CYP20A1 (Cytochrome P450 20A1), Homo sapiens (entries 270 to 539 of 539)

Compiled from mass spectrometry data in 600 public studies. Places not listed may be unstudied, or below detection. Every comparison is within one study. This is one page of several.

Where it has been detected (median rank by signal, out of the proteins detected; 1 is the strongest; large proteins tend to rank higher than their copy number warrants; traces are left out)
- MCF10A cells | rank 3500 of 6800 (4 studies, 3100 to 5200)
- LS174T cells | rank 3300 of 6000 (1 study)
- BT-474 cells | rank 3800 of 7700 (2 studies, 2600 to 5000)
- PANC-1 cells | rank 3600 of 7200 (4 studies, 2300 to 5000)
- right atrium | rank 3100 of 5300 (1 study)
- HEK293T cells | rank 3600 of 7200 (15 studies, middle half 3200 to 4700)
- OVCAR-3 cells | rank 4000 of 8700 (2 studies, 3500 to 4500)
- HFF-1 cells | rank 3600 of 7200 (2 studies, 3000 to 4300)
- differentiated neural progenitor cells | rank 3300 of 5900 (1 study)
- SH-SY5Y cells | rank 4000 of 8400 (9 studies, middle half 3600 to 4900)
- umbilical vein endothelial cells | rank 3300 of 5900 (3 studies, 1900 to 3500)
- GSC456 glioblastoma stem cells | rank 3600 of 7000 (1 study)
- MIA PaCa-2 cells | rank 3400 of 6100 (7 studies, 840 to 3900)
- cardiac endothelial cells | rank 4000 of 8400 (1 study)
- B cells | rank 3100 of 4900 (2 studies, 2000 to 4100)
- MOLM-13 cells | rank 3800 of 7600 (2 studies, 3800 to 3900)
- MEL202 R625G-DEG cells | rank 3900 of 7900 (1 study)
- carotid atherosclerotic plaque | rank 2900 of 4400 (1 study)
- pericytes (Homo sapiens with Severe acute respiratory syndrome coronavirus 2) | rank 3600 of 6500 (1 study)
- A-498 cells | rank 3800 of 7400 (1 study)
- neutrophils | rank 3100 of 5000 (1 study)
- brain | rank 3500 of 6300 (1 study)
- NCI-H2030 cells | rank 3500 of 6200 (1 study)
- blastocyst | rank 3400 of 5800 (1 study)
- BT-549 cells | rank 3800 of 7200 (2 studies, 3500 to 4000)
- tumor pericytes | rank 3300 of 5600 (1 study)
- organotypic epidermis | rank 3600 of 6700 (1 study)
- cultured adipocytes | rank 3400 of 6000 (1 study)
- MOLT-4 cells | rank 3500 of 6100 (1 study)
- iPSC-derived cardiomyocytes | rank 3600 of 6500 (3 studies, 3000 to 4700)
- Ewing sarcoma xenograft tumors (Homo sapiens with Mus musculus) | rank 3300 of 5600 (1 study)
- colon | rank 3000 of 4400 (3 studies, 2500 to 3800)
- HEK293 cells | rank 3800 of 7200 (15 studies, middle half 3200 to 4400)
- lentoid bodies | rank 4200 of 8700 (1 study)
- K562 cells | rank 3800 of 6900 (13 studies, middle half 2900 to 4000)
- SW480 cells | rank 3900 of 7400 (6 studies, 3300 to 5200)
- LM3 cells | rank 3300 of 5300 (1 study)
- hTERT RPE-1 cells | rank 4000 of 7800 (2 studies, 3600 to 4500)
- trophectoderm-like cells | rank 4200 of 8600 (1 study)
- urinary bladder | rank 3100 of 4600 (1 study)
- AMO-1 cells | rank 3300 of 5300 (1 study)
- HLE-B3 cells | rank 3100 of 4600 (1 study)
- iPSC-derived dopaminergic neurons | rank 4300 of 8800 (1 study)
- Panc 10.05 cells | rank 3400 of 5500 (1 study)
- Merkel cell carcinoma xenograft tumor (Homo sapiens with Mus musculus) | rank 4700 of 11000 (1 study)
- iPSC-derived myoblasts | rank 3500 of 5700 (1 study)
- SK-MEL-239 cells | rank 3100 of 4700 (1 study)
- iPSC-derived cardiac cells | rank 3800 of 6800 (1 study)
- ML-2 cells | rank 3500 of 5800 (1 study)
- GP2d cells | rank 3800 of 6700 (1 study)
- T-ALL cells | rank 4000 of 7500 (1 study)
- NALM-6 cells | rank 4200 of 8100 (1 study)
- A549 cells | rank 4000 of 7400 (16 studies, middle half 3400 to 4200)
- double-positive cells | rank 3500 of 5800 (1 study)
- U2OS cells | rank 3800 of 6700 (9 studies, middle half 3200 to 4800)
- colon goblet cells | rank 3900 of 6800 (1 study)
- myotubes | rank 3300 of 4800 (1 study)
- H460 cells | rank 3800 of 6500 (1 study)
- BT40 cells | rank 3200 of 4600 (1 study)
- RKO cells | rank 3600 of 5900 (3 studies, 2300 to 4400)
- esophagus | rank 3600 of 5900 (2 studies, 3400 to 3900)
- iPSC-derived neurons | rank 4300 of 8200 (2 studies, 3500 to 5100)
- neural progenitor cells | rank 4000 of 7300 (3 studies, 3500 to 4900)
- H4 cells | rank 3400 of 5100 (1 study)
- SaOS-2 cells | rank 4000 of 7000 (1 study)
- metastatic pancreatic ductal adenocarcinoma tumor | rank 4000 of 7000 (1 study)
- liver endothelial cells | rank 4400 of 8400 (1 study)
- SIG-M5 cells | rank 3700 of 5800 (1 study)
- VCaP cells | rank 3800 of 6300 (2 studies, 3600 to 4000)
- urothelial cells (Homo sapiens with BK polyomavirus) | rank 4200 of 7500 (1 study)
- urothelial cells | rank 4200 of 7500 (1 study)
- Kasumi-1 cells | rank 3700 of 5900 (1 study)
- Ewing sarcoma cells | rank 4100 of 7300 (1 study)
- SW620 cells | rank 4000 of 6800 (3 studies, 3000 to 4000)
- interventricular septum | rank 3600 of 5400 (1 study)
- OCI-AML5 cells | rank 3700 of 5900 (1 study)
- HT-29 cells | rank 4700 of 9100 (3 studies, 4300 to 5100)
- SUM159PT cells | rank 3900 of 6400 (2 studies, 3000 to 4800)
- HL-60 cells | rank 3700 of 5800 (2 studies, 3600 to 3900)
- lymphoma cell lines | rank 4700 of 9100 (1 study)
- mesenchymal stem cells | rank 3900 of 6300 (3 studies, 1600 to 4200)
- OVCAR-8 cells | rank 4000 of 6600 (1 study)
- iPSC-derived midbrain progenitor cells | rank 4000 of 6700 (1 study)
- HaCaT cells (Homo sapiens with Human alphaherpesvirus 1) | rank 3800 of 5800 (1 study)
- pelvis | rank 3700 of 5400 (1 study)
- pluripotent stem cells | rank 3800 of 5600 (1 study)
- SKOV3-IP1 cells | rank 4000 of 6300 (1 study)
- lung endothelial cells | rank 4600 of 8500 (1 study)
- cancer-associated fibroblasts | rank 4100 of 6700 (2 studies, 3400 to 4900)
- LPS141 cells | rank 4100 of 6600 (1 study)
- SD-1 cells | rank 3900 of 5700 (1 study)
- transplanted colon organoids | rank 4200 of 6700 (1 study)
- OCI-AML2 cells | rank 4000 of 6100 (1 study)
- NB4 cells | rank 4000 of 6000 (1 study)
- kidney endothelial cells | rank 4800 of 8500 (1 study)
- T47D cells | rank 4000 of 5900 (3 studies, 3500 to 4400)
- KM12C cells | rank 4300 of 6800 (1 study)
- HMC3 cells | rank 4700 of 8100 (2 studies, 4600 to 4800)
- HAP1 cells | rank 4400 of 7200 (4 studies, 2000 to 4700)
- PEO1 cells | rank 4100 of 6300 (1 study)
- PC-3 cells | rank 4500 of 7500 (4 studies, 3700 to 5100)
- neurons | rank 3900 of 5800 (1 study)
- Mono-Mac-6 cells | rank 4000 of 6000 (1 study)
- skin organoid epidermis | rank 4400 of 7100 (1 study)
- CD34+ hematopoietic stem/progenitor cells | rank 4400 of 7000 (1 study)
- embryoid bodies | rank 4500 of 7200 (1 study)
- JJN-3 cells | rank 4900 of 8400 (1 study)
- DLD-1 cells | rank 5100 of 9300 (2 studies, 4800 to 5400)
- MM6 cells | rank 4100 of 5900 (1 study)
- A375 cells | rank 4400 of 6800 (3 studies, 3000 to 4400)
- EOL-1 cells | rank 4100 of 5900 (1 study)
- OCI-AML3 cells | rank 4100 of 6000 (1 study)
- HCT116 cells | rank 4800 of 7900 (6 studies, 3500 to 5600)
- HUVEC-CS cells | rank 4100 of 5900 (1 study)
- iPSC-derived astrocytes | rank 4400 of 6800 (4 studies, 1800 to 4500)
- HaCaT cells | rank 4900 of 8400 (3 studies, 3800 to 5300)
- KG-1a cells | rank 4200 of 6000 (1 study)
- Ramos cells | rank 4400 of 6700 (2 studies, 4400 to 4500)
- NCI-H1975 cells | rank 4900 of 7900 (1 study)
- U937 cells | rank 4700 of 7300 (1 study)
- IMR-90 cells | rank 4700 of 7500 (1 study)
- H1299 cells | rank 4800 of 7500 (2 studies, 4200 to 5400)
- BJ-5ta cells | rank 4400 of 6400 (1 study)
- induced neurons | rank 4900 of 7800 (2 studies, 3700 to 6100)
- brain endothelial cells | rank 5100 of 8500 (1 study)
- Ishikawa cells | rank 4600 of 6800 (1 study)
- cancer cell lines | rank 4600 of 6600 (1 study)
- TIG-3 cells | rank 4600 of 6700 (1 study)
- MEG-01 cells | rank 4800 of 7400 (1 study)
- OCI-Ly1 cells | rank 5000 of 7900 (1 study)
- Mast97 cells | rank 5300 of 8700 (1 study)
- renal proximal tubular epithelial cells | rank 4900 of 7500 (1 study)
- Jurkat cells | rank 4900 of 7500 (7 studies, 2700 to 5200)
- prostate cancer cells | rank 5200 of 8400 (2 studies, 4300 to 6100)
- H441 cells | rank 5000 of 7600 (1 study)
- renal proximal tubular epithelial cells (Homo sapiens with BK polyomavirus) | rank 5000 of 7500 (1 study)
- SEM cells | rank 5200 of 8100 (1 study)
- KCNR cells | rank 5400 of 8700 (1 study)
- SK-N-BE(2) cells | rank 5200 of 7600 (1 study)
- T-REx-293 cells | rank 5700 of 8900 (1 study)
- MAST109 cells | rank 5700 of 8700 (1 study)

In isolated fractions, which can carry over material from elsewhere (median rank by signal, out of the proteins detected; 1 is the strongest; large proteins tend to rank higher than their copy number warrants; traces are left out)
- HEK293T cells, REEP5-positive ER membrane vesicles | rank 250 of 3700 (1 study)
- lung adenocarcinoma cell lines, membranes | rank 210 of 2200 (1 study)
- cerebrospinal fluid, extracellular vesicles | rank 120 of 470 (1 study)
- retinal pigment epithelium, mitochondria-enriched fraction | rank 450 of 4100 (1 study)
- SHEP21N cells, membranes | rank 400 of 3200 (1 study)
- glomerulus, cellular fraction | rank 500 of 2300 (1 study)
- Caco-2 cells, membranes | rank 530 of 2600 (1 study)
- kidney tubulointerstitium, cellular fraction | rank 500 of 2000 (1 study)
- ARPE-19 cells, late endosomes | rank 620 of 2400 (1 study)
- liver, microsomes | rank 800 of 3800 (1 study)
- metastatic melanoma tissue, extracellular vesicles | rank 1100 of 6000 (1 study)
- NB-EBC1 cells, plasma membrane | rank 1000 of 5000 (1 study)
- SH-SY5Y cells, plasma membrane | rank 1200 of 4600 (1 study)
- neuroblastoma xenograft, plasma membrane | rank 990 of 3300 (1 study)
- HEK293T cells, microsomes | rank 1400 of 6400 (1 study)
- NGP cells, plasma membrane | rank 1300 of 5500 (1 study)
- K562 cells, lysosomes | rank 1100 of 3700 (1 study)
- IMR-5 cells, plasma membrane | rank 1200 of 4500 (1 study)
- SK-N-BE(2)-C cells, plasma membrane | rank 1300 of 4900 (1 study)
- NLF cells, plasma membrane | rank 1300 of 4300 (1 study)
- retina, RIPA buffer extract | rank 1300 of 4600 (1 study)
- fibroblasts, organelles (Homo sapiens with Murine respirovirus) | rank 1800 of 6700 (1 study)
- Huh7 cells, cytoplasm | rank 1700 of 5700 (1 study)
- fibroblasts, organelles | rank 1800 of 6700 (1 study)
- cerebral cortex, microvessels | rank 1800 of 6100 (1 study)
- A549 cells, late endosomes (Homo sapiens with Influenza A virus) | rank 2000 of 7200 (1 study)
- A549 cells, early endosomes (Homo sapiens with Influenza A virus) | rank 2200 of 7400 (1 study)

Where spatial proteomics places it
- endoplasmic reticulum | Flp-In 293 cells, MRC-5 cells, U2OS cells, liver, HEK293 cells, SGBS adipocytes, iNeurons, CFBE41o- cells, A549 cells

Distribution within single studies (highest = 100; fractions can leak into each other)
- MDA-MB-157 cells 100, HCC38 cells 84, BT-20 cells 75, MCF7 cells 69, down to T47D cells 42
- hepatocytes 100, Kupffer cells 40, hepatic stellate cells 19, liver sinusoidal endothelial cells 16
- foreskin fibroblasts 100, induced pluripotent stem cells 60, embryoid bodies 51
- Caco-2 cells membranes 100, PNT2 cells membranes 45, SK-BR-3 cells membranes 25
- RPE1 cells 100, HEK293T cells 66, U2OS cells 52, HCT116 cells 27
- SNU-387 cells 100, PLC/PRF/5 cells 96, Huh7 cells 87, HepG2 cells 87, down to PH5CH hepatocytes 29
- BLM cells 100, SK-MEL-2 cells 78, SK-MEL-147 cells 72, MCF7 cells 50, down to A431 cells 25
- PANC-1 cells 100, AsPC-1 cells 90, HPAC cells 56, Panc 10.05 cells 45, down to SW1990 cells 15
- SNU-387 cells 100, PLC/PRF/5 cells 97, Huh7 cells 89, HepG2 cells 88, down to PH5CH cells 29
- astrocytes 100, GIN28 cells 58, GIN8 cells 41, GIN31 cells 37
- fractions of neural stem cells: nucleus 100, whole 26, cytosol 17
- fractions of HEK293T cells: REEP5-positive ER membrane vesicles 100, microsomes 14, whole 6
- fractions of HEK293T cells: SEC61b-positive ER membrane vesicles 100, microsomes 19, whole 9
- fractions of MDA-MB-231 cells: large extracellular vesicles 100, blebbisomes 91, motile vesicles 84, small extracellular vesicles 10

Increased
- CR-1-31-B (10 nM, 36 h) vs DMSO, in human A375 melanoma cells: 1.8x (n=4)
- osteogenic induction for 14 days vs growth medium (day 0), mock control cells, in human ASC/TERT1 adipose-derived mesenchymal stem cells carrying an empty vector: 2.5x (n=3)
- adipogenic differentiation (14 days) vs undifferentiated, in human bone marrow-derived mesenchymal stromal cells expanded in culture: 1.7x (n=5)
- doxycycline-induced EWSR1-FLI1 knockdown vs untreated, in human CHLA-10 Ewing sarcoma cells with doxycycline-inducible EWSR1-FLI1 shRNA: 1.5x (n=3)
- Torin plus ATR inhibitor vs Torin alone, in cultured human cells (FamC set): 1.4x (n=4)
- Torin plus ATR inhibitor vs Torin alone, in cultured human cells (FamB set): 1.6x (n=4)
- E326K GCase overexpression vs empty vector, in human Flp-In T-REx HEK293 cells inducibly expressing V5-FLAG-tagged GCase or empty vector: 1.4x (n=2)
- narciclasine (24 h) vs DMSO, in human HMC3 microglial cells: 1.5x (n=3)
- PSTK knockout vs wild type, in human HT-1080 cells: 4.1x (n=5)
- PSTK knockout vs wild type, both treated with BSO, in human HT-1080 cells: 2x (n=5)
- serum starvation (0.01% FBS, 1 day) vs complete medium, in proliferative early-passage human IMR90 lung fibroblasts: 1.5x (n=3)
- day 1 vs day 0 of neuronal differentiation, in H9 human embryonic stem cells differentiating into induced neurons by NGN2 induction: 1.3x (n=2)
- FAM134A/C double knockout vs wild type, in day-12 induced neurons derived from human H9 embryonic stem cells: 1.3x (n=3)
- FAM134A/B/C triple knockout vs wild type, in day-12 induced neurons derived from human H9 embryonic stem cells: 1.4x (n=3)
- FAM134A/B/C and TEX264 quadruple knockout vs wild type, in day-12 induced neurons derived from human H9 embryonic stem cells: 1.4x (n=3)
- ATG12 knockout vs wild type, in human H9 embryonic stem cell-derived induced neurons at day 20 of differentiation: 1.4x (n=4)
- day 4 of differentiation vs day 0 iPSCs, in human Ff-I01 iPSCs differentiated into hepatocyte-like cells in 2D culture: 1.5x (n=2)
- day 7 of differentiation vs day 0 iPSCs, in human Ff-I01 iPSCs differentiated into hepatocyte-like cells in 2D culture: 2.2x (n=3)
- day 9 of differentiation vs day 0 iPSCs, in human Ff-I01 iPSCs differentiated into hepatocyte-like cells in 2D culture: 2.1x (n=3)
- day 11 of differentiation vs day 0 iPSCs, in human Ff-I01 iPSCs differentiated into hepatocyte-like cells in 2D culture: 2.1x (n=3); this study has 3 more such comparisons
- chronic BRAF-inhibitor resistant vs parental, both DMSO-treated, in human K029A melanoma cells: 1.9x (n=3)
- hepatocellular carcinoma vs intrahepatic cholangiocarcinoma on normal liver, in fresh-frozen tumour tissue from patients with liver or bile duct cancers: 2x (n=6)
- compound T (48 h) vs DMSO, in human LNCaP cells: 1.8x (n=3)
- palbociclib (7 days) vs DMSO, in serum-containing medium, in human MDA-MB-231 breast cancer cells: 1.3x (n=2)
- doxycycline-induced CDS2 knockout vs DMSO vehicle, in human OMM2.5 uveal melanoma cells expressing Cas9 with a doxycycline-inducible CDS2 sgRNA: 1.3x (n=3)
- day 59 duct-like organoids vs day 13 pancreatic progenitors, in pancreatic cells differentiated in vitro from human embryonic stem cell line HUES8: 2.3x (n=3)
- 5 uM brequinar (7 days) vs DMSO, in human PaTu-8902 pancreatic cancer cells: 1.4x (n=3)
- enlarged cells vs contact-inhibited cells, both in palbociclib for 6 days, in human RPE1 cells arrested in G1 with palbociclib: 1.4x (n=3)
- 10 µM TBBPA vs DMSO (8 days), in in vitro differentiated human SGBS adipocytes: 1.8x (n=4)
- retinoic acid in 10% FBS for 6 days vs undifferentiated, in human SH-SY5Y neuroblastoma cells: 2.8x (n=3)
- 500 nM decitabine vs untreated, in human SKOV3-IP1 ovarian cancer cells: 1.6x (n=3)
- Semliki Forest virus infection vs mock, in human THP-1 cells: 1.7x (n=4)
- TNF plus cycloheximide (24 h) vs before treatment, in culture supernatant of human THP-1 cells: quantified only in 24 h (n=4)
- PMA-differentiated M0 macrophages vs undifferentiated THP-1 monocytes, in PMA-differentiated human THP-1 macrophages vs human THP-1 cells: 2x (n=3)
- DON vs untreated, in human U1 promonocytic cells latently infected with HIV-1: 1.5x (n=3)
- DON plus prostratin vs untreated, in human U1 promonocytic cells latently infected with HIV-1: 1.6x (n=3)
- DON vs untreated, in human U937 promonocytic cells: 1.6x (n=3)
- DON plus prostratin vs untreated, in human U937 promonocytic cells: 1.6x (n=3)

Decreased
- EBV infection (2 days) vs uninfected, in primary B cells isolated from human peripheral blood and cultured: 1.4x (n=3)
- EBV infection (4 days) vs uninfected, in primary B cells isolated from human peripheral blood and cultured: 2x (n=3)
- EBV infection (7 days) vs uninfected, in primary B cells isolated from human peripheral blood and cultured: 2.2x (n=3)
- EBV infection (14 days) vs uninfected, in primary B cells isolated from human peripheral blood and cultured: 2x (n=3)
- cortical organoids (IDMA medium) vs undifferentiated iPSCs, in 10-week cortical organoids differentiated from human induced pluripotent stem cells vs human induced pluripotent stem cells (UCLiOO017-A-1 line): quantified only in iPSC (n=3)
- indisulam (24 h) vs DMSO, in human HCT116 cells: 1.6x (n=6)
- 50 µM mitragynine (24 h) vs DMSO vehicle, in human HT-29 colorectal adenocarcinoma cells: 1.5x (n=5)
- Ngn2-induced neurons (18 days) vs hiPSCs, in human hiPSC-derived Ngn2-induced neurons vs human hiPSCs: 4.8x (n=2)
- day 7 of neuronal induction vs undifferentiated iPSCs, in human iPSC-derived cells carrying doxycycline-inducible NGN2, cultured feeder-free: 1.8x (n=3)
- day 14 of neuronal induction vs undifferentiated iPSCs, in human iPSC-derived cells carrying doxycycline-inducible NGN2, cultured feeder-free: 1.7x (n=3)
- day 60 vs day 5 of maturation, cTnC D65A mutant, in human iPSC-derived cardiomyocytes: 2.7x (n=3)
- day 10 of neuronal differentiation vs undifferentiated iPSCs, in human KOLF2.1J iPSCs differentiated into neurons in culture: 1.7x (n=5)
- day 14 of neuronal differentiation vs undifferentiated iPSCs, in human KOLF2.1J iPSCs differentiated into neurons in culture: 1.9x (n=5)
- day 21 of neuronal differentiation vs undifferentiated iPSCs, in human KOLF2.1J iPSCs differentiated into neurons in culture: 2.6x (n=5)
- day 28 of neuronal differentiation vs undifferentiated iPSCs, in human KOLF2.1J iPSCs differentiated into neurons in culture: 2.3x (n=5)
- RNF19B activation vs non-targeting control, both after CTL019 CAR-T cells, in human JeKo-1 mantle cell lymphoma cells with CRISPR activation: 1.7x (n=3)
- hepatocellular carcinoma tumor vs adjacent non-tumor tissue, in liver tissue from patients with hepatocellular carcinoma: 1.7x (n=124)
- STARD7 shRNA knockdown vs control shRNA, in human MCF7 breast cancer cells: 2x (n=3)
- CAF-induced MDSC vs immature dendritic cells, in monocyte-derived myeloid cells from healthy human blood donors: 1.6x (n=3)
- day 10 vs day 1 of differentiation, with IGF1, in primary human myotubes differentiated in culture from skeletal muscle myoblasts in serum-free medium: 1.8x (n=4)
- pancreatoblastoma vs normal, in formalin-fixed paraffin-embedded pancreas tissue from people: 2x (n=9)
- pancreatic ductal adenocarcinoma vs normal, in formalin-fixed paraffin-embedded pancreas tissue from people: 1.8x (n=9)
- JNJ-64619178 plus indisulam (96 h) vs DMSO, in human PSN1 pancreatic cancer cells: 1.6x (n=8)
- day 18 vs day 0 of neuronal induction, 3D culture, in human ReNcell neural stem cells differentiated into neurons: 2x (n=2)
- MZ1-resistant vs parental, in human SUM159 breast cancer cells: 2.2x (n=4)

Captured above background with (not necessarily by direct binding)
- ILS-1 probe with UV crosslinking vs DMSO, in avidin pull-downs of the soluble fraction from human A549 cells: 2.4x (n=6)
- wild-type (0 h) CK1α pull-down vs CK1α knockout, in anti-CK1α immunoprecipitates from human cultured cells: 2.1x (n=4)
- wild-type (2 h) CK1α pull-down vs CK1α knockout, in anti-CK1α immunoprecipitates from human cultured cells: 2x (n=4)
- TXNDC15-GFP pull-down vs control IP, in GFP pull-downs from human cultured epithelial cells: 20x (n=2)
- x-alk-IAA probe with UV vs without UV, in neutravidin pull-downs of clicked probe-labeled proteins from human epithelial cancer cells: quantified only in x-alk-IAA UV (n=4)
- x-alk-TA probe with UV vs without UV, in neutravidin pull-downs of clicked probe-labeled proteins from human epithelial cancer cells: quantified only in x-alk-TA UV (n=4)
- ER-tag anti-HA IP vs control-tag IP, in human HEK293T cells expressing EMC3-mScarlet epitope-tag constructs: 48x (n=3)
- OB-b3 probe (1 µM) vs null probe (20 µM), in biotin-azide Neutravidin pull-downs of photo-crosslinked probe-labelled proteins from human SJSA-1 cells: quantified only in OB-b3 probe (n=4)
- OP-1 probe (10 µM) vs null probe (20 µM), in biotin-azide Neutravidin pull-downs of photo-crosslinked probe-labelled proteins from human SJSA-1 cells: quantified only in OP-1 probe (n=4)

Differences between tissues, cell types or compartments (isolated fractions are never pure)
- milk fat globule membrane fraction vs intact milk fat globules, in washed milk fat globules from human breast milk: 2.7x higher (n=12)
- membrane/organelle fraction vs cytosol, resting cells, in Homo sapiens CD4+ T cells: 5x higher (n=3)
- fibroblasts vs iPSCs, in Homo sapiens: 1.7x higher (n=3)
- microsomes vs cell lysate, in human HEK293T cells expressing cleavable epitope-tagged REEP5: 2.1x higher (n=3)
- hepatic stellate cells vs hepatocytes, in Homo sapiens: 5.1x lower (n=3)
- HepG2 cells vs PH5CH hepatocytes, in Homo sapiens: 2.8x higher (n=3)
- hiPS cells vs HEK293 cells, both carrying inducible KRAB-dCas9, in Homo sapiens: 7.4x higher (n=3)
- liver sinusoidal endothelial cells vs hepatocytes, in Homo sapiens: 6x lower (n=3)
- MoVes vs small EVs, in extracellular vesicles from human MDA-MB-231 breast cancer cells: 8.9x higher (n=3)
- nucleus vs whole cell input, in human neural stem cells: 2.8x higher (n=4)
- nucleus vs cytosol, in human neural stem cells: 4.5x higher (n=4)
- hSYN1::dTomato+ neurons vs SOX2::EGFP+ progenitors at day 60, in Homo sapiens: 1.9x lower (n=3)
- hSYN1::dTomato+ neurons vs SOX2::EGFP+ progenitors at day 120, in Homo sapiens: 1.6x lower (n=3)
- islets vs exocrine tissue, non-pregnant, in Homo sapiens: 1.6x lower (n=6)

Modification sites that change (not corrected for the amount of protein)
- S118 phosphorylation (Q6UW02): vvDD-IL2 vaccinia virus infection vs mock, in human PANC-1 pancreatic carcinoma cells: 1.6x higher (n=4)